== Human plasma metabolites after antibiotics and bowel purge on an exclusive enteral formula diet ==

Healthy adults were fed only Modulen, a fibre-free liquid enteral formula, in a research unit. They took oral vancomycin and neomycin on days 6–8 and a polyethylene glycol bowel purge on day 7 to deplete the gut microbiota. Plasma on day 9 is compared with plasma at baseline, so the comparison spans both the switch to the formula and the microbiota depletion.

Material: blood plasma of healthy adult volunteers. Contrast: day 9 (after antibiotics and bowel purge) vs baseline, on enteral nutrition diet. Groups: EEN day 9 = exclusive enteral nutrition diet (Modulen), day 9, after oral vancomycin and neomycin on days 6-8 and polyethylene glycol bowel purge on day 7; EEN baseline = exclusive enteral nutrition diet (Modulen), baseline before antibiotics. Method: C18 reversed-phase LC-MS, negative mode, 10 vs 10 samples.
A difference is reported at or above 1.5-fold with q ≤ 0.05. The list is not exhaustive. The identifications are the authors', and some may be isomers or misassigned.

Of 66 compounds compared, 8 were higher and 6 lower in “EEN day 9” than in “EEN baseline”.

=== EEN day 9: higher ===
- Sebacic acid; 32-fold, 10/10 agree
- Capric acid; 13-fold, 10/10 agree
- Glycocholic acid; 7.3-fold, 10/10 agree
- Taurocholic acid; 6-fold, 10/10 agree
- Phytanic acid; 4.2-fold, 10/10 agree
- Dodecanedioic acid; 2.9-fold, 10/10 agree
- 3-Hydroxyoctanoic acid; 2.1-fold, 10/10 agree
- Lauric acid; 1.6-fold, 10/10 agree

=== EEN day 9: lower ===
- Deoxycholic acid; 160-fold, 10/10 agree
- Chenodeoxycholic acid; 16-fold, 10/10 agree
- Theophylline; 5.8-fold, 10/10 agree
- Eicosanedioic acid; 2.3-fold, 10/10 agree
- 4-Hydroxyphenylacetic acid; 1.8-fold, 10/10 agree
- 4-Hydroxystyrene; 1.7-fold, 10/10 agree

Secondary and unconjugated bile acids, above all deoxycholic acid, fall steeply, while glyco- and tauro-conjugated cholic acid rise, consistent with loss of bacterial bile acid metabolism. Sebacic, capric and dodecanedioic acids rise sharply. Some decreases, such as theophylline, are already seen on day 5 before antibiotics and reflect the diet change rather than microbiota depletion.